Proteins in extracellular vesicles isolated from human metastatic melanoma tissue (rows 1–251 of 6044)

Extracellular vesicles were isolated from surgically removed human melanoma metastases in lymph node, skin and intestine, using ultracentrifugation and then an iodixanol density cushion. The pieces of tissue were processed either straight after surgery or after storage at −80 °C. Vesicles taken directly from tumour tissue carry proteins from the melanoma cells and from the surrounding stroma, blood and immune cells, so they are studied as a source of tumour biomarkers and antigens.

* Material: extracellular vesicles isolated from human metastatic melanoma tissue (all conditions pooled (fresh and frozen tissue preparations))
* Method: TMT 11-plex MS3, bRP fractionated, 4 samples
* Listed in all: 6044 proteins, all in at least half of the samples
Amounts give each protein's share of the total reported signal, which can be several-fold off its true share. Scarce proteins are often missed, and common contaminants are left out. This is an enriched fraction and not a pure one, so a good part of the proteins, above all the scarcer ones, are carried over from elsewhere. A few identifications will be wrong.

symbol	description	share (%)	known_location
AHNAK	Neuroblast differentiation-associated protein AHNAK	0.83	nucleus
COL6A3	Collagen alpha-3(VI) chain	0.65	secreted and extracellular space
PRKDC	DNA-dependent protein kinase catalytic subunit	0.55	nucleus and nucleolus
LRP1	Prolow-density lipoprotein receptor-related protein 1	0.4	cell membrane and membrane
COL12A1	Collagen alpha-1(XII) chain	0.36	secreted and extracellular space
DYNC1H1	Cytoplasmic dynein 1 heavy chain 1	0.35	cytoplasm and cytoskeleton
H4C1	Histone H4	0.35	nucleus and chromosome
ATP1A1	Sodium/potassium-transporting ATPase subunit alpha-1	0.32	cell membrane and basolateral cell membrane
MYH9	Myosin-9	0.32	cytoplasm and cytoskeleton
HSPA5	Endoplasmic reticulum chaperone BiP	0.3	endoplasmic reticulum and melanosome
RPN1	Dolichyl-diphosphooligosaccharide--protein glycosyltransferase subunit 1	0.28	endoplasmic reticulum and melanosome
DNAJC13	DnaJ homolog subfamily C member 13	0.28	early endosome and early endosome membrane
P4HB	Protein disulfide-isomerase	0.26	endoplasmic reticulum and melanosome
HSP90B1	Endoplasmin	0.22	endoplasmic reticulum and sarcoplasmic reticulum lumen
ANXA6	Annexin A6	0.21	cytoplasm and melanosome
MYOF	Myoferlin	0.21	cell membrane and nucleus
TFRC	Transferrin receptor protein 1	0.2	cell membrane and melanosome
CANX	Calnexin	0.19	endoplasmic reticulum and mitochondrion
PRPF8	Pre-mRNA-processing-splicing factor 8	0.18	nucleus
ATP2A2	Sarcoplasmic/endoplasmic reticulum calcium ATPase 2	0.18	endoplasmic reticulum and sarcoplasmic reticulum membrane
COL6A2	Collagen alpha-2(VI) chain	0.18	secreted and extracellular space
SPTBN1	Spectrin beta chain, non-erythrocytic 1	0.18	cytoplasm and cytoskeleton
COL6A1	Collagen alpha-1(VI) chain	0.18	secreted and extracellular space
CALR	Calreticulin	0.18	endoplasmic reticulum and cytoplasm
ATM	Serine-protein kinase ATM	0.18	nucleus and cytoplasmic vesicle
CLTC	Clathrin heavy chain 1	0.18	cytoplasmic vesicle membrane and membrane
TF	Serotransferrin	0.18	secreted
GLG1	Golgi apparatus protein 1	0.17	Golgi and cytoplasm
HADHA	Trifunctional enzyme subunit alpha, mitochondrial	0.17	mitochondrion
ITGAV	Integrin alpha-V	0.17	cell membrane and cell junction
TLN1	Talin-1	0.17	cell projection and ruffle membrane
CTSD	Cathepsin D	0.17	lysosome and melanosome
COPA	Coatomer subunit alpha	0.17	cytoplasm and Golgi
PLEC	Plectin	0.17	cytoplasm and cytoskeleton
GCN1	Stalled ribosome sensor GCN1	0.17	cytoplasm
ATP6V0A1	V-type proton ATPase 116 kDa subunit a 1	0.17	cytoplasmic vesicle and clathrin-coated vesicle membrane
PPIB	Peptidyl-prolyl cis-trans isomerase B	0.17	virion and endoplasmic reticulum
LRPPRC	Leucine-rich PPR motif-containing protein, mitochondrial	0.16	mitochondrion and nucleus
RPS3	Small ribosomal subunit protein uS3	0.16	cytoplasm and nucleus
IQGAP1	Ras GTPase-activating-like protein IQGAP1	0.16	cell membrane and nucleus
ITGB1	Integrin beta-1	0.16	cell membrane and cell projection
PDIA3	Protein disulfide-isomerase A3	0.16	endoplasmic reticulum and melanosome
GANAB	Neutral alpha-glucosidase AB	0.16	endoplasmic reticulum and Golgi
FLNA	Filamin-A	0.15	cytoplasm and cell cortex
HSPD1	60 kDa heat shock protein, mitochondrial	0.15	mitochondrion
PDIA4	Protein disulfide-isomerase A4	0.15	endoplasmic reticulum and melanosome
MYO1D	Unconventional myosin-Id	0.15	cytoplasm and perikaryon
MYO5A	Unconventional myosin-Va	0.15	
SLC3A2	Amino acid transporter heavy chain SLC3A2	0.15	apical cell membrane and cell membrane
TGOLN2	Trans-Golgi network integral membrane protein 2	0.15	cell membrane and Golgi
UGGT1	UDP-glucose:glycoprotein glucosyltransferase 1	0.15	endoplasmic reticulum
PMEL	Melanocyte protein PMEL	0.15	endoplasmic reticulum and Golgi
FLOT1	Flotillin-1	0.14	cell membrane and endosome
IGF2R	Cation-independent mannose-6-phosphate receptor	0.14	Golgi and endosome membrane
ANXA2	Annexin A2	0.14	secreted and extracellular space
CD44	CD44 antigen	0.14	cell membrane and cell projection
APMAP	Adipocyte plasma membrane-associated protein	0.14	membrane
STT3A	Dolichyl-diphosphooligosaccharide--protein glycosyltransferase subunit STT3A	0.14	endoplasmic reticulum
SPTB	Spectrin beta chain, erythrocytic	0.14	cytoplasm and cytoskeleton
APP	Amyloid-beta precursor protein	0.14	cell membrane and membrane
ITPR2	Inositol 1,4,5-trisphosphate-gated calcium channel ITPR2	0.13	endoplasmic reticulum and cytoplasmic vesicle
STOM	Stomatin	0.13	cell membrane and cytoplasm
SPTA1	Spectrin alpha chain, erythrocytic 1	0.13	cytoplasm and cytoskeleton
ANXA5	Annexin A5	0.13	
C3	Complement C3	0.13	secreted and cell surface
VCL	Vinculin	0.13	cell membrane and cell junction
BCAP31	B-cell receptor-associated protein 31	0.13	endoplasmic reticulum
PSAP	Prosaposin	0.13	lysosome and secreted
A2M	Alpha-2-macroglobulin	0.13	secreted
XRCC6	X-ray repair cross-complementing protein 6	0.13	nucleus and chromosome
PLCB4	1-phosphatidylinositol 4,5-bisphosphate phosphodiesterase beta-4	0.13	cell membrane
SPTAN1	Spectrin alpha chain, non-erythrocytic 1	0.13	cytoplasm and cytoskeleton
SLC4A1	Band 3 anion transport protein	0.13	cell membrane and basolateral cell membrane
PCYOX1	Prenylcysteine oxidase 1	0.13	lysosome
CKAP4	Cytoskeleton-associated protein 4	0.13	endoplasmic reticulum and cell membrane
SERPINH1	Serpin H1	0.13	endoplasmic reticulum
ENO1	Alpha-enolase	0.13	cytoplasm and cell membrane
TOP1	DNA topoisomerase 1	0.13	nucleus and nucleolus
NNT	NAD(P) transhydrogenase, mitochondrial	0.12	mitochondrion
RNF213	E3 ubiquitin-protein ligase RNF213	0.12	cytoplasm and cytosol
ASPH	Aspartyl/asparaginyl beta-hydroxylase	0.12	endoplasmic reticulum and sarcoplasmic reticulum membrane
FN1	Fibronectin	0.12	secreted and extracellular space
MYO1C	Unconventional myosin-Ic	0.12	cytoplasm and nucleus
TUFM	Elongation factor Tu, mitochondrial	0.12	mitochondrion
HSD17B12	Very-long-chain 3-oxoacyl-CoA reductase	0.12	endoplasmic reticulum
HYOU1	Hypoxia up-regulated protein 1	0.12	endoplasmic reticulum
SACM1L	Phosphatidylinositol-3-phosphatase SAC1	0.12	endoplasmic reticulum and Golgi
VDAC1	Non-selective voltage-gated ion channel VDAC1	0.12	mitochondrion and cell membrane
HSP90AA1	Heat shock protein HSP 90-alpha	0.12	nucleus and cytoplasm
CTNNB1	Catenin beta-1	0.12	cytoplasm and nucleus
PARP1	Poly [ADP-ribose] polymerase 1	0.12	chromosome and nucleus
ERP29	Endoplasmic reticulum resident protein 29	0.12	endoplasmic reticulum and melanosome
EPHX1	Epoxide hydrolase 1	0.12	microsome membrane and endoplasmic reticulum
SORT1	Sortilin	0.12	Golgi and endosome membrane
ATP5F1A	ATP synthase F(1) complex subunit alpha, mitochondrial	0.12	mitochondrion and cell membrane
ANK1	Ankyrin-1	0.12	cytoplasm and cytoskeleton
MSN	Moesin	0.12	cell membrane and cytoplasm
RPS2	Small ribosomal subunit protein uS5	0.12	cytoplasm and nucleus
LGALS3BP	Galectin-3-binding protein	0.12	secreted and extracellular space
FBN1	Fibrillin-1	0.12	secreted and extracellular space
NUCB1	Nucleobindin-1	0.11	Golgi and cytoplasm
PLXNC1	Plexin-C1	0.11	membrane
RPL4	Large ribosomal subunit protein uL4	0.11	cytoplasm
MYH10	Myosin-10	0.11	cell projection and lamellipodium
RPL6	Large ribosomal subunit protein eL6	0.11	cytoplasm and cytosol
SNRNP200	U5 small nuclear ribonucleoprotein 200 kDa helicase	0.11	nucleus
EEF2	Elongation factor 2	0.11	cytoplasm and nucleus
HBA1	Hemoglobin subunit alpha	0.11	
HEXB	Beta-hexosaminidase subunit beta	0.11	lysosome and cytoplasmic vesicle
H1-0	Histone H1.0	0.11	nucleus and chromosome
XRCC5	X-ray repair cross-complementing protein 5	0.11	nucleus and nucleolus
PRKCSH	Glucosidase 2 subunit beta	0.11	endoplasmic reticulum
SND1	Staphylococcal nuclease domain-containing protein 1	0.11	cytoplasm and nucleus
TMED10	Transmembrane emp24 domain-containing protein 10	0.11	endoplasmic reticulum and Golgi
HSPA8	Heat shock cognate 71 kDa protein	0.11	cytoplasm and melanosome
HADHB	Trifunctional enzyme subunit beta, mitochondrial	0.11	mitochondrion and endoplasmic reticulum
FASN	Fatty acid synthase	0.11	cytoplasm and melanosome
IGHM	Immunoglobulin heavy constant mu	0.11	secreted and cell membrane
PDCD6IP	Programmed cell death 6-interacting protein	0.1	cytoplasm and cytosol
FKBP10	Peptidyl-prolyl cis-trans isomerase FKBP10	0.1	endoplasmic reticulum
MCAM	Cell surface glycoprotein MUC18	0.1	membrane
TMED4	Transmembrane emp24 domain-containing protein 4	0.1	endoplasmic reticulum
XPO1	Exportin-1	0.1	cytoplasm and nucleus
CTNNA1	Catenin alpha-1	0.1	cytoplasm and cytoskeleton
CSPG4	Chondroitin sulfate proteoglycan 4	0.1	cell membrane and apical cell membrane
ABCB6	ATP-binding cassette sub-family B member 6	0.099	cell membrane and mitochondrion
EFTUD2	116 kDa U5 small nuclear ribonucleoprotein component	0.099	nucleus
RETSAT	All-trans-retinol 13,14-reductase	0.099	endoplasmic reticulum
SF3B1	Splicing factor 3B subunit 1	0.098	nucleus
HSD17B4	Peroxisomal multifunctional enzyme type 2	0.098	peroxisome
SLC25A3	Solute carrier family 25 member 3	0.098	mitochondrion
ATP5F1B	ATP synthase F(1) complex subunit beta, mitochondrial	0.097	mitochondrion
SEC63	Translocation protein SEC63 homolog	0.096	endoplasmic reticulum
HSPA9	Stress-70 protein, mitochondrial	0.093	mitochondrion and nucleus
HP1BP3	Heterochromatin protein 1-binding protein 3	0.093	nucleus and chromosome
HNRNPU	Heterogeneous nuclear ribonucleoprotein U	0.092	nucleus and chromosome
CPD	Carboxypeptidase D	0.091	cell membrane
PKM	Pyruvate kinase PKM	0.09	cytoplasm and nucleus
ASAH1	Acid ceramidase	0.09	lysosome and secreted
RPL10	Large ribosomal subunit protein uL16	0.09	cytoplasm
RPL3	Large ribosomal subunit protein uL3	0.09	nucleus and nucleolus
VDAC3	Non-selective voltage-gated ion channel VDAC3	0.09	mitochondrion and membrane
MYO1B	Unconventional myosin-Ib	0.089	
FLNB	Filamin-B	0.088	cytoplasm and cell cortex
GAPDH	Glyceraldehyde-3-phosphate dehydrogenase	0.088	cytoplasm and cytosol
LAMA5	Laminin subunit alpha-5	0.088	secreted and extracellular space
ERLIN2	Erlin-2	0.087	endoplasmic reticulum
RPS15A	Small ribosomal subunit protein uS8	0.087	cytoplasm and nucleus
DYSF	Dysferlin	0.087	cell membrane and sarcolemma
SRPRB	Signal recognition particle receptor subunit beta	0.087	endoplasmic reticulum
ENDOD1	Endonuclease domain-containing 1 protein	0.087	secreted
MVP	Major vault protein	0.086	cytoplasm and nucleus
CYB5R3	NADH-cytochrome b5 reductase 3	0.086	endoplasmic reticulum and mitochondrion
ACTN4	Alpha-actinin-4	0.086	nucleus and cytoplasm
ACSL1	Long-chain-fatty-acid--CoA ligase 1	0.086	mitochondrion and peroxisome
IMMT	MICOS complex subunit MIC60	0.086	mitochondrion
SLC25A13	Electrogenic aspartate/glutamate antiporter SLC25A13, mitochondrial	0.085	mitochondrion
MELTF	Melanotransferrin	0.085	cell membrane
WASHC5	WASH complex subunit 5	0.085	cytoplasm and cytosol
NT5E	5'-nucleotidase	0.085	cell membrane
ERP44	Endoplasmic reticulum resident protein 44	0.084	endoplasmic reticulum
P4HA1	Prolyl 4-hydroxylase subunit alpha-1	0.084	endoplasmic reticulum
TOR1AIP1	Torsin-1A-interacting protein 1	0.083	nucleus
ABCC1	Multidrug resistance-associated protein 1	0.083	cell membrane and basolateral cell membrane
NUP210	Nuclear pore membrane glycoprotein 210	0.083	nucleus and nuclear pore complex
SF3B3	Splicing factor 3B subunit 3	0.083	nucleus
RPL7	Large ribosomal subunit protein uL30	0.083	cytoplasm
RPN2	Dolichyl-diphosphooligosaccharide--protein glycosyltransferase subunit 2	0.082	endoplasmic reticulum
HSD17B11	Estradiol 17-beta-dehydrogenase 11	0.082	endoplasmic reticulum and lipid droplet
SERPINF1	Pigment epithelium-derived factor	0.082	secreted and melanosome
HUWE1	E3 ubiquitin-protein ligase HUWE1	0.082	cytoplasm and nucleus
IGHG1	Immunoglobulin heavy constant gamma 1	0.081	secreted and cell membrane
ATP6V0D1	V-type proton ATPase subunit d 1	0.081	membrane and lysosome
GNA13	Guanine nucleotide-binding protein subunit alpha-13	0.081	cell membrane and melanosome
UQCRC2	Cytochrome b-c1 complex subunit 2, mitochondrial	0.08	mitochondrion
COL1A1	Collagen alpha-1(I) chain	0.08	secreted and extracellular space
LMAN1	Protein ERGIC-53	0.08	endoplasmic reticulum and Golgi
DHRS7	Dehydrogenase/reductase SDR family member 7	0.079	endoplasmic reticulum
CAP1	Adenylyl cyclase-associated protein 1	0.078	cell membrane
ANXA4	Annexin A4	0.078	zymogen granule membrane
HSPA4	Heat shock 70 kDa protein 4	0.078	cytoplasm
KIT	Mast/stem cell growth factor receptor Kit	0.078	cell membrane and cytoplasm
SLC38A10	Solute carrier family 38 member 10	0.078	membrane
CTNND1	Catenin delta-1	0.078	cell junction and adherens junction
HM13	Signal peptide peptidase	0.077	endoplasmic reticulum and membrane
PTPRJ	Receptor-type tyrosine-protein phosphatase eta	0.077	cell membrane and cell projection
GPNMB	Transmembrane glycoprotein NMB	0.077	cell membrane and melanosome membrane
VIM	Vimentin	0.077	cytoplasm and cytoskeleton
ATP9A	Probable phospholipid-transporting ATPase IIA	0.077	early endosome membrane and recycling endosome membrane
SCARB2	Lysosome membrane protein 2	0.077	lysosome
HSPE1	10 kDa heat shock protein, mitochondrial	0.076	mitochondrion
ATP1B3	Sodium/potassium-transporting ATPase subunit beta-3	0.076	apical cell membrane and basolateral cell membrane
FLOT2	Flotillin-2	0.076	cell membrane and membrane
TRPV2	Transient receptor potential cation channel subfamily V member 2	0.076	cell membrane and cytoplasm
AFG3L2	Mitochondrial inner membrane m-AAA protease component AFG3L2	0.076	mitochondrion
STT3B	Dolichyl-diphosphooligosaccharide--protein glycosyltransferase subunit STT3B	0.076	endoplasmic reticulum
VDAC2	Non-selective voltage-gated ion channel VDAC2	0.076	mitochondrion and membrane
DIP2B	Disco-interacting protein 2 homolog B	0.075	cell projection and dendrite
MIA3	Transport and Golgi organization protein 1 homolog	0.075	endoplasmic reticulum
SGCD	Delta-sarcoglycan	0.075	cell membrane and sarcolemma
LAMP1	Lysosome-associated membrane glycoprotein 1	0.075	lysosome and endosome membrane
TGFBI	Transforming growth factor-beta-induced protein ig-h3	0.075	secreted and extracellular space
MYO10	Unconventional myosin-X	0.074	cytoplasm and cytosol
STK10	Serine/threonine-protein kinase 10	0.074	cell membrane
RPS11	Small ribosomal subunit protein uS17	0.074	cytoplasm and nucleus
RPS3A	Small ribosomal subunit protein eS1	0.074	cytoplasm and nucleus
DDOST	Dolichyl-diphosphooligosaccharide--protein glycosyltransferase 48 kDa subunit	0.074	endoplasmic reticulum
HEXA	Beta-hexosaminidase subunit alpha	0.073	lysosome
PYGL	Glycogen phosphorylase, liver form	0.073	cytoplasm and cytosol
NPEPPS	Puromycin-sensitive aminopeptidase	0.073	cytoplasm and cytosol
PTPRC	Receptor-type tyrosine-protein phosphatase C	0.073	cell membrane and membrane raft
GNAS	Guanine nucleotide-binding protein G(s) subunit alpha isoforms short	0.073	cell membrane
MACF1	Microtubule-actin cross-linking factor 1, isoforms 1/2/3/4/5	0.073	cytoplasm and cytoskeleton
ACTN1	Alpha-actinin-1	0.073	cytoplasm and cytoskeleton
AGPS	Alkyldihydroxyacetonephosphate synthase, peroxisomal	0.073	peroxisome
NCLN	BOS complex subunit NCLN	0.071	endoplasmic reticulum
RAB14	Ras-related protein Rab-14	0.071	recycling endosome and early endosome membrane
ATP6V1A	V-type proton ATPase catalytic subunit A	0.071	cytoplasm and cytosol
LMNA	Prelamin-A/C	0.071	nucleus and nucleoplasm
RPS8	Small ribosomal subunit protein eS8	0.071	cytoplasm and membrane
DHX9	ATP-dependent RNA helicase A	0.071	nucleus and nucleoplasm
ANPEP	Aminopeptidase N	0.071	cell membrane
PRPF6	Pre-mRNA-processing factor 6	0.07	nucleus and nucleoplasm
ATP2B4	Plasma membrane calcium-transporting ATPase 4	0.07	cell membrane and cell projection
MLEC	Malectin	0.07	endoplasmic reticulum
GBA1	Lysosomal acid glucosylceramidase	0.07	lysosome
NDUFS1	NADH-ubiquinone oxidoreductase 75 kDa subunit, mitochondrial	0.069	mitochondrion
RPL7A	Large ribosomal subunit protein eL8	0.069	cytoplasm
LAMC1	Laminin subunit gamma-1	0.069	secreted and extracellular space
EMC1	ER membrane protein complex subunit 1	0.069	endoplasmic reticulum
PYGB	Glycogen phosphorylase, brain form	0.069	
TRRAP	Transformation/transcription domain-associated protein	0.069	nucleus
LRPAP1	Alpha-2-macroglobulin receptor-associated protein	0.068	rough endoplasmic reticulum lumen and endoplasmic reticulum
PGK1	Phosphoglycerate kinase 1	0.068	cytoplasm and cytosol
COPB1	Coatomer subunit beta	0.068	cytoplasm and Golgi
AP3B1	AP-3 complex subunit beta-1	0.068	cytoplasmic vesicle and clathrin-coated vesicle membrane
AP2M1	AP-2 complex subunit mu	0.068	cell membrane and membrane
PHB2	Prohibitin-2	0.068	mitochondrion and cytoplasm
IARS2	Isoleucine--tRNA ligase, mitochondrial	0.067	mitochondrion
DHX15	ATP-dependent RNA helicase DHX15	0.067	nucleus and nucleolus
MOGS	Mannosyl-oligosaccharide glucosidase	0.067	endoplasmic reticulum
RPL18	Large ribosomal subunit protein eL18	0.067	cytoplasm and cytosol
OPA1	Dynamin-like GTPase OPA1, mitochondrial	0.067	mitochondrion
GPD2	Glycerol-3-phosphate dehydrogenase, mitochondrial	0.067	mitochondrion
NPC1	NPC intracellular cholesterol transporter 1	0.067	late endosome membrane and lysosome
ADAM10	Disintegrin and metalloproteinase domain-containing protein 10	0.067	cell membrane and Golgi
RTCB	RNA-splicing ligase RtcB homolog	0.066	nucleus and cytoplasm
TMED2	Transmembrane emp24 domain-containing protein 2	0.066	cytoplasmic vesicle membrane and cytoplasmic vesicle
ERGIC3	Endoplasmic reticulum-Golgi intermediate compartment protein 3	0.066	endoplasmic reticulum and Golgi
ATP13A1	Endoplasmic reticulum transmembrane helix translocase	0.066	endoplasmic reticulum
RPL18A	Large ribosomal subunit protein eL20	0.066	cytoplasm

The top of the list mixes typical vesicle and membrane proteins (AHNAK, annexin A6, myoferlin, integrins, transferrin receptor, SLC3A2) with collagen VI and XII chains from the extracellular matrix, and it includes many ER chaperones (BiP, endoplasmin, calreticulin, calnexin). Serotransferrin and plasminogen are also present, consistent with blood co-isolating with vesicles from vascularised tissue. The melanocyte protein melanophilin and the cancer-testis antigen MAGE-A3 are detected at lower levels.